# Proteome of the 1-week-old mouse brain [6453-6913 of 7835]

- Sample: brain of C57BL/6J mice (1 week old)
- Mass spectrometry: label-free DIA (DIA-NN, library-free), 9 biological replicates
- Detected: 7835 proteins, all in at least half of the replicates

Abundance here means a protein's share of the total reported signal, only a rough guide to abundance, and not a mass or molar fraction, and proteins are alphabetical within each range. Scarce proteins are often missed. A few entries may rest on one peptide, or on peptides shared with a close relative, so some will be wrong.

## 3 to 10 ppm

| gene | accession |
| --- | --- |
| Aagab | Q8R2R3 |
| Aar2 | Q9D2V5 |
| Abcg4 | Q91WA9 |
| Abitram | Q80ZQ9 |
| Acot11 | Q8VHQ9 |
| Actr6 | Q9D864 |
| Adat2 | Q6P6J0 |
| Ak6 | Q8VCP8 |
| Akap6 | E9Q9K8 |
| Alg3 | Q8K2A8 |
| Ankrd63 | A2ARS0 |
| Aplf | Q9D842 |
| Apod | P51910 |
| Arhgap33 | Q80YF9 |
| Arhgef40 | Q3UPH7 |
| Arhgef6 | Q8K4I3 |
| Ark2n | Q8BH50 |
| Armt1 | A6H630 |
| Arrdc1 | Q99KN1 |
| Asic1 | Q6NXK8 |
| Atrnl1 | Q6A051 |
| Atxn3 | Q9CVD2 |
| Bcl10 | Q9Z0H7 |
| Bcl2l2 | P70345 |
| Bfar | Q8R079 |
| Bloc1s4 | Q8VED2 |
| Bltp1 | A2AAE1 |
| Bnip3 | O55003 |
| Brat1 | Q8C3R1 |
| Brd7 | O88665 |
| Btbd1 | P58544 |
| Btd | Q8CIF4 |
| C1ra | Q8CG16 |
| Cacna1c | Q01815 |
| Camkk1 | Q8VBY2 |
| Camlg | P49070 |
| Carnmt1 | Q80UY1 |
| Caskin2 | Q8VHK1 |
| Casp8 | O89110 |
| Cbx6 | Q9DBY5 |
| Cbx8 | Q9QXV1 |
| Cby1 | Q9D1C2 |
| Ccdc134 | Q8C7V8 |
| Ccdc158 | Q8CDI6 |
| Ccdc51 | Q3URS9 |
| Ccn2 | P29268 |
| Cd55 | Q61475 |
| Cdh8 | P97291 |
| Cdk2 | P97377 |
| Cdkal1 | Q91WE6 |
| Cers2 | Q924Z4 |
| Chchd5 | Q9CQP3 |
| Ciz1 | Q8VEH2 |
| Cks1b | P61025 |
| Cks2 | P56390 |
| Cldn10 | Q9Z0S6 |
| Clip4 | Q8CI96 |
| Clk3 | O35492 |
| Cln8 | Q9QUK3 |
| Cmc4 | Q61908 |
| Cntn3 | Q07409 |
| Coq5 | Q9CXI0 |
| Coro6 | Q920M5 |
| Crppa | Q5RJG7 |
| Crtap | Q9CYD3 |
| Csmd1 | Q923L3 |
| Csnk1g2 | Q8BVP5 |
| Ctbs | Q8R242 |
| Ctdspl2 | Q8BG15 |
| Cyb561d2 | Q9WUE3 |
| Cyb5r4 | Q3TDX8 |
| Dbndd1 | Q9CZ00 |
| Dcaf13 | Q6PAC3 |
| Dck | P43346 |
| Dcp1a | Q91YD3 |
| Dcun1d3 | Q8K0V2 |
| Ddx20 | Q9JJY4 |
| Ddx47 | Q9CWX9 |
| Ddx49 | Q4FZF3 |
| Ddx54 | Q8K4L0 |
| Dennd11 | Q3UHG7 |
| Derpc | P0CG14 |
| Dgka | O88673 |
| Dglucy | Q8BH86 |
| Dhx32 | Q8BZS9 |
| Dhx38 | Q80X98 |
| Dipk1a | Q9D6I7 |
| Dipk2a | Q3USZ8 |
| Dnaaf5 | B9EJR8 |
| Dnajc27 | Q8CFP6 |
| Dolk | Q8R2Y3 |
| Dpf3 | P58269 |
| Dph1 | Q5NCQ5 |
| Dph5 | Q9CWQ0 |
| Drd1 | Q61616 |
| Dxo | O70348 |
| Dync2li1 | Q8K0T2 |
| Ece1 | Q4PZA2 |
| Edil3 | O35474 |
| Efr3a | Q8BG67 |
| Eif1b | Q9CXU9 |
| Eif2d | Q61211 |
| Emc9 | Q9DB76 |
| Enpp4 | Q8BTJ4 |
| Enpp6 | Q8BGN3 |
| Entpd6 | Q3U0P5 |
| Epg5 | Q80TA9 |
| Eral1 | Q9CZU4 |
| Extl3 | Q9WVL6 |
| Fam114a1 | Q9D281 |
| Fam171a1 | A2ATK9 |
| Fars2 | Q99M01 |
| Fastkd2 | Q922E6 |
| Fat4 | Q2PZL6 |
| Fblim1 | Q71FD7 |
| Fetub | Q9QXC1 |
| Fgr | P14234 |
| Fig4 | Q91WF7 |
| Fiz1 | Q9WTJ4 |
| Flcn | Q8QZS3 |
| Flrt3 | Q8BGT1 |
| Foxo1 | Q9R1E0 |
| Fra10ac1 | Q8BP78 |
| Fuca2 | Q99KR8 |
| Fv4 | P11370 |
| Gabra2 | P26048 |
| Galnt7 | Q80VA0 |
| Garem1 | Q3UFT3 |
| Gemin4 | Q6P6L6 |
| Gkap1 | Q9JMB0 |
| Gla | P51569 |
| Gnl2 | Q99LH1 |
| Gnl3l | Q6PGG6 |
| Gnptg | Q6S5C2 |
| Gorab | Q8BRM2 |
| Gpat4 | Q8K2C8 |
| Gpn1 | Q8VCE2 |
| Gpr158 | Q8C419 |
| Gpr180 | Q8BPS4 |
| Grid2ip | Q0QWG9 |
| Grm4 | Q68EF4 |
| H2-Q10 | P01898 |
| Hcn1 | O88704 |
| Hdhd5 | Q91WM2 |
| Heatr1 | G3X9B1 |
| Heatr6 | Q6P1G0 |
| Hebp2 | Q9WU63 |
| Hirip3 | Q8BLH7 |
| Hmbox1 | Q8BJA3 |
| Hmox1 | P14901 |
| Hykk | Q5U5V2 |
| Icam2 | P35330 |
| Ift122 | Q6NWV3 |
| Ift140 | E9PY46 |
| Ift74 | Q8BKE9 |
| Ift80 | Q8K057 |
| Igdcc4 | Q9EQS9 |
| Igf2 | P09535 |
| Ighg3 | A0A1Y7VJN6 |
| Ikbip | Q9DBZ1 |
| Il1rap | Q61730 |
| Il1rapl1 | P59823 |
| Inpp5b | Q8K337 |
| Inpp5k | Q8C5L6 |
| Ints14 | Q8R3P6 |
| Ints2 | Q80UK8 |
| Ip6k1 | Q6PD10 |
| Irs1 | P35569 |
| Itih5 | Q8BJD1 |
| Jak2 | Q62120 |
| Jcad | Q5DTX6 |
| Kank1 | E9Q238 |
| Kank2 | Q8BX02 |
| Kcna2 | P63141 |
| Kcnb1 | Q03717 |
| Kcnh4 | A2A5F7 |
| Kcnip2 | Q9JJ69 |
| Kcnip3 | Q9QXT8 |
| Kctd12b | Q8C7J6 |
| Kctd15 | Q8K0E1 |
| Kctd17 | E0CYQ0 |
| Kifc1 | Q9QWT9 |
| Kin | Q8K339 |
| Klhdc4 | Q921I2 |
| Klhl42 | Q8BFQ9 |
| Kng2 | Q6S9I3 |
| Kptn | Q8VCX6 |
| Krr1 | Q8BGA5 |
| Krtcap2 | Q5RL79 |
| Lancl3 | Q8CD19 |
| Lats1 | Q8BYR2 |
| Lbhd2 | G3UW55 |
| Leo1 | Q5XJE5 |
| Lgals3bp | Q07797 |
| Lhfpl6 | Q8BM86 |
| Lpin2 | Q99PI5 |
| Lrch3 | Q8BVU0 |
| Lrfn5 | Q8BXA0 |
| Lrrc4 | Q99PH1 |
| Lrrc41 | Q8K1C9 |
| Ltv1 | Q6NSQ7 |
| Lyrm7 | Q9DA03 |
| M1ap | Q9Z0E1 |
| Mad2l1bp | Q9DCX1 |
| Mafg | O54790 |
| Malsu1 | Q9CWV0 |
| Man1b1 | A2AJ15 |
| Man2b2 | O54782 |
| Map2k5 | Q9WVS7 |
| Map3k20 | Q9ESL4 |
| Mapk7 | Q9WVS8 |
| Masp1 | P98064 |
| Mastl | Q8C0P0 |
| Mau2 | Q9D2X5 |
| Mcm3ap | Q9WUU9 |
| Med11 | Q9D8C6 |
| Med12 | A2AGH6 |
| Med16 | Q6PGF3 |
| Med18 | Q9CZ82 |
| Med19 | Q8C1S0 |
| Med21 | Q9CQ39 |
| Med29 | Q9DB91 |
| Med8 | Q9D7W5 |
| Med9 | Q8VCS6 |
| Men1 | O88559 |
| Mfsd6 | Q8CBH5 |
| Micall2 | Q3TN34 |
| Mmtag2 | Q99LX5 |
| Mnat1 | P51949 |
| Mon1b | Q8BMQ8 |
| Mphosph10 | Q810V0 |
| Mroh1 | E0CZ22 |
| Mrpl33 | Q9CQP0 |
| Msh3 | P13705 |
| Msl1 | Q6PDM1 |
| Mtatp6 | P00848 |
| Mtif3 | Q9CZD5 |
| Mtmr10 | Q7TPM9 |
| Mtmr14 | Q8VEL2 |
| Myo7a | P97479 |
| Myo9a | Q8C170 |
| Naa40 | Q8VE10 |
| Nab1 | Q61122 |
| Nadk | P58058 |
| Naprt | Q8CC86 |
| Nckap1l | Q8K1X4 |
| Ndst1 | Q3UHN9 |
| Neu1 | O35657 |
| Nfkb1 | P25799 |
| Ngfr | Q9Z0W1 |
| Noct | O35710 |
| Nsd1 | O88491 |
| Nsmce4a | G3XA30 |
| Nts | Q9D3P9 |
| Ophn1 | Q99J31 |
| Osbpl5 | Q9ER64 |
| Otop3 | Q80UF9 |
| Otud7b | B2RUR8 |
| Otulinl | Q3TVP5 |
| P2rx7 | Q9Z1M0 |
| P33monox | Q9DBN4 |
| P4htm | Q8BG58 |
| Pacc1 | Q9D771 |
| Pard3 | Q99NH2 |
| Parp12 | Q8BZ20 |
| Pars2 | Q8CFI5 |
| Parvb | Q9ES46 |
| Pbx3 | O35317 |
| Pcf11 | G3X9Z4 |
| Pdf | S4R2K0 |
| Pdzd11 | Q9CZG9 |
| Pet100 | P0DJE0 |
| Pex6 | Q99LC9 |
| Pex7 | P97865 |
| Pgghg | Q8BP56 |
| Phactr2 | B1AVP0 |
| Phf10 | Q9D8M7 |
| Phf20l1 | Q8CCJ9 |
| Phospho2 | Q9D9M5 |
| Pias1 | O88907 |
| Pigg | D3Z3Y1 |
| Pigo | Q9JJI6 |
| Pja2 | Q80U04 |
| Pla2g6 | P97819 |
| Plek | Q9JHK5 |
| Plekhb2 | Q9QZC7 |
| Plekho1 | Q9JIY0 |
| Pml | Q60953 |
| Pola2 | P33611 |
| Pole3 | Q9JKP7 |
| Polr3a | B2RXC6 |
| Pon3 | Q62087 |
| Prim1 | P20664 |
| Prkg1 | P0C605 |
| Prorsd1 | Q9D820 |
| Prr12 | E9PYL2 |
| Ptgis | O35074 |
| Ptprn | Q60673 |
| Pwp2 | Q8BU03 |
| Pxdn | Q3UQ28 |
| Q8K207 | Q8K207 |
| Q8R092 | Q8R092 |
| Q91WE4 | Q91WE4 |
| Qsox1 | Q8BND5 |
| Qsox2 | Q3TMX7 |
| Qtrt2 | B8ZXI1 |
| Rabl3 | Q9D4V7 |
| Radil | Q69Z89 |
| Rai1 | Q61818 |
| Rai14 | Q9EP71 |
| Rapgefl1 | Q68EF8 |
| Rassf5 | Q5EBH1 |
| Rbck1 | Q9WUB0 |
| Rbm12b2 | Q66JV4 |
| Rbm28 | Q8CGC6 |
| Rcl1 | Q9JJT0 |
| Reep3 | Q99KK1 |
| Rell2 | Q8BRJ3 |
| Rfc1 | P35601 |
| Rgs19 | Q9CX84 |
| Rgs8 | Q8BXT1 |
| Rictor | Q6QI06 |
| Ring1 | O35730 |
| Ripk1 | Q60855 |
| Rnase4 | Q9JJH1 |
| Rnf34 | Q99KR6 |
| rp9 | P97762 |
| Rpap1 | Q80TE0 |
| Rpia | P47968 |
| Rpp40 | Q8R1F9 |
| Rps19bp1 | Q8C6B9 |
| Rps6kb2 | Q9Z1M4 |
| Rps6kc1 | Q8BLK9 |
| Rragb | Q6NTA4 |
| Rrm2 | P11157 |
| Rrm2b | Q6PEE3 |
| Rrp8 | Q9DB85 |
| Rusc1 | Q8BG26 |
| Samd1 | D3YXK1 |
| Samd14 | Q8K070 |
| Scn8a | Q9WTU3 |
| Sec14l1 | A8Y5H7 |
| Sec22a | Q8BH47 |
| Sema4a | Q62178 |
| Serhl | Q9EPB5 |
| Serinc5 | Q8BHJ6 |
| Setd6 | Q9CWY3 |
| Sfswap | Q3USH5 |
| Sfxn2 | Q925N2 |
| Sgce | O70258 |
| Sh3bp5l | Q99LH9 |
| Shb | Q6PD21 |
| Shfl | Q8CAK3 |
| Shprh | Q7TPQ3 |
| Sipa1l2 | Q80TE4 |
| Sirt1 | Q923E4 |
| Slc1a5 | P51912 |
| Slc22a6 | Q8VC69 |
| Slc25a32 | Q8BMG8 |
| Slc25a44 | Q8BGF9 |
| Slc39a12 | Q5FWH7 |
| Slc43a2 | Q8CGA3 |
| Slc6a4 | Q60857 |
| Slc8a3 | S4R2P9 |
| Slfn5 | Q8CBA2 |
| Smad5 | P97454 |
| Smarcal1 | Q8BJL0 |
| Smg5 | Q6ZPY2 |
| Smg6 | P61406 |
| Smim12 | Q78RX3 |
| Smyd2 | Q8R5A0 |
| Snip1 | Q8BIZ6 |
| Snx19 | Q6P4T1 |
| Snx25 | Q3ZT31 |
| Snx9 | Q91VH2 |
| Sod3 | O09164 |
| Sorcs1 | Q9JLC4 |
| Sp3 | O70494 |
| Spart | Q8R1X6 |
| Spen | Q62504 |
| St3gal4 | Q91Y74 |
| St8sia3 | Q64689 |
| Stab1 | Q8R4Y4 |
| Stard5 | Q9EPQ7 |
| Stat2 | Q9WVL2 |
| Stk10 | O55098 |
| Ston2 | Q8BZ60 |
| Strip2 | Q8C9H6 |
| Suco | Q8C341 |
| Svbp | Q99LQ4 |
| Taf6l | Q8R2K4 |
| Tbc1d19 | Q8VDV7 |
| Tcaf2 | Q921K8 |
| Tcf7 | Q00417 |
| Tcp11l2 | Q8K1H7 |
| Tdrp | Q8C5P7 |
| Tgfb1i1 | Q62219 |
| Tgs1 | Q923W1 |
| Thap11 | Q9JJD0 |
| Timm17a | Q9Z0V8 |
| Timmdc1 | Q8BUY5 |
| Tlcd4 | Q8CGF5 |
| Tm2d2 | Q8R0I4 |
| Tmbim6 | Q9D2C7 |
| Tmem101 | Q91VP7 |
| Tmem132e | Q6IEE6 |
| Tmem168 | Q91VX9 |
| Tmem209 | Q8BRG8 |
| Tmem229a | B9EJI9 |
| Tmem260 | Q8BMD6 |
| Tmlhe | Q91ZE0 |
| Tor1b | Q9ER41 |
| Tph2 | Q8CGV2 |
| Trabd | Q99JY4 |
| Traf7 | Q922B6 |
| Trhde | Q8K093 |
| Trip13 | Q3UA06 |
| Trip6 | Q9Z1Y4 |
| Trmu | Q9DAT5 |
| Tspoap1 | Q7TNF8 |
| Tspyl5 | Q69ZB3 |
| Ttk | P35761 |
| Txlng | Q8BHN1 |
| Tyms | P07607 |
| Tyw5 | A2RSX7 |
| Ube2s | Q921J4 |
| Uggt2 | E9Q4X2 |
| Ugt8 | Q64676 |
| Ulk1 | O70405 |
| Ulk3 | Q3U3Q1 |
| Unc5c | O08747 |
| Upf3b | Q3ULL6 |
| Upk1b | Q9Z2C6 |
| Uqcc3 | Q8K2T4 |
| Uri1 | Q3TLD5 |
| Usp28 | Q5I043 |
| Usp38 | Q8BW70 |
| Utp14a | Q640M1 |
| Utp18 | Q5SSI6 |
| Vav2 | Q60992 |
| Vezt | Q3ZK22 |
| Wdr59 | Q8C0M0 |
| Wdr75 | Q3U821 |
| Wipi1 | Q8R3E3 |
| Xkr7 | Q5GH64 |
| Xpo6 | Q924Z6 |
| Xxylt1 | Q3U4G3 |
| Ydjc | Q14BV6 |
| Yipf6 | Q8BR70 |
| Zc3hav1l | Q8BFR1 |
| Zcchc17 | Q9ESX4 |
| Zdhhc20 | Q5Y5T1 |
| Zfp384 | E9Q1A5 |
| Zfp91 | Q62511 |
| Zfx | P17012 |
| Zfyve16 | Q80U44 |
| Zhx3 | Q8C0Q2 |
| Zkscan16 | A2ALW2 |
| Znf385a | Q8VD12 |
| Znf830 | Q8R1N0 |
| Zng1 | Q8VEH6 |